Protein tyrosine phosphatase (A0A6B0UWN3), Ixodes ricinus

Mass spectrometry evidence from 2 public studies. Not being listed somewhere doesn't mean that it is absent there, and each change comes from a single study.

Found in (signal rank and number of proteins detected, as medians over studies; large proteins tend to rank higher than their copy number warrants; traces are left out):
midgut; #200 of 810 (2 studies, 140 to 260)

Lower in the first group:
midgut of Ixodes ricinus nymphs | two days of feeding vs unfed | 5.6x (n=3)
midgut of Ixodes ricinus nymphs | fully fed vs unfed | quantified only in unfed (n=3)